== Ala-Asp ==

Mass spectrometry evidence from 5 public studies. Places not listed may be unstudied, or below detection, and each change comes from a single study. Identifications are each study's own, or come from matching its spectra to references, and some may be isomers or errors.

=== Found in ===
* jejunum lumen (Homo sapiens); 1 study
* A549 cells (Homo sapiens); 1 study
* A549 cells (Homo sapiens with Rickettsia parkeri); 1 study
* hippocampus (Mus musculus); 1 study
* hypothalamus (Mus musculus); 1 study
* medulla (Mus musculus); 1 study
* midbrain (Mus musculus); 1 study
* olfactory bulb (Mus musculus); 1 study
* pons (Mus musculus); 1 study
* thalamus (Mus musculus); 1 study
* basal ganglia (Mus musculus); 1 study
* cecal contents (Mus musculus); 1 study
* cecal contents (Mus musculus with Eggerthella lenta); 1 study
* large intestine contents (Mus musculus); 1 study
* large intestine contents (Mus musculus with Eggerthella lenta); 1 study
* small intestine contents (Mus musculus); 1 study
* small intestine contents (Mus musculus with Eggerthella lenta); 1 study
* small intestine lumen (microbial community with Homo sapiens); 1 study
* stool (microbial community with Homo sapiens); 1 study